**PF3D7_0608600 – Uncharacterized protein in Plasmodium falciparum**

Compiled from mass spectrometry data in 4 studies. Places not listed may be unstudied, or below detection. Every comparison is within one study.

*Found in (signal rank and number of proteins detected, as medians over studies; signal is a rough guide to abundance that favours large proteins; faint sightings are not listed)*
cultured cells: rank 370 of 4100 (1 study)
stage V gametocytes: rank 490 of 2300 (1 study)
gametocytes: rank 1800 of 4300 (1 study)

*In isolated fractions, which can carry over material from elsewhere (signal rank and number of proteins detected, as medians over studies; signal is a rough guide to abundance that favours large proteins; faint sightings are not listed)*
gametocytes, 25-35% sucrose fraction: rank 150 of 1600 (1 study)

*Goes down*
Plasmodium falciparum parasites in cultured human red blood cells, whole cell lysate | GID2 knockout vs wild type | 2.5-fold (n=5)
Plasmodium falciparum gametocytes in cultured human red blood cells | GD1 knockout vs wild type, day 3 | 2.6-fold (n=5)
Plasmodium falciparum gametocytes in cultured human red blood cells | GD1 knockout vs wild type, day 5 | 3.1-fold (n=5)

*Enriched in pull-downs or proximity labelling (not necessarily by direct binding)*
anti-FLAG pull-downs from stage V gametocytes of Plasmodium falciparum NF54/iGP2 | Pfs230-FLAG pull-down vs wild-type (untagged) pull-down | 2.2-fold (n=3)